HMOX1, Heme oxygenase 1 in Equus caballus

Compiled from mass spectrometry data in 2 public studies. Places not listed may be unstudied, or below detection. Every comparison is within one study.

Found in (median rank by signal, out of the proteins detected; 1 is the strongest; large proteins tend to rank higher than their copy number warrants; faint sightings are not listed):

• myofibroblasts — #1300 of 3200 (1 study)
• deep digital flexor tendon — #2400 of 3900 (1 study)
• superficial digital flexor tendon — #2600 of 4600 (1 study)
• common digital extensor tendon — #2500 of 3800 (1 study)